## Os02g0616100 Os02g0616100 protein, Oryza sativa [Q6K8U3]

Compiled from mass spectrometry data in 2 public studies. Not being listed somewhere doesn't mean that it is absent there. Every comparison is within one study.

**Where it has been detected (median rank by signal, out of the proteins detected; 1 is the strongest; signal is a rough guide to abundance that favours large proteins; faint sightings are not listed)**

  shoot [rank 1200 of 4300 (1 study)]
  shoot (Oryza sativa with Rhizoctonia solani) [rank 1400 of 4300 (1 study)]
  leaf [rank 3800 of 6200 (1 study)]

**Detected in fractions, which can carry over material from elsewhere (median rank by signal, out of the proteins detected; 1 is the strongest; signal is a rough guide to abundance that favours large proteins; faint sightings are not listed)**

  shoot, extracellular vesicles [rank 560 of 3900 (1 study)]